Serine/threonine-protein kinase SAPK5 (SAPK5), Oryza sativa [Q7XKA8]

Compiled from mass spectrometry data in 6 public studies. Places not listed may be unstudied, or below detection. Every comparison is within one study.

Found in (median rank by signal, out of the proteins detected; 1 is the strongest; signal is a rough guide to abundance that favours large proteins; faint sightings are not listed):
- leaf (Oryza sativa with Magnaporthe oryzae) | no. 520 of 2300 (1 study)
- leaf | no. 1400 of 6200 (5 studies, 620 to 4400)
- seedling | no. 2700 of 4200 (1 study)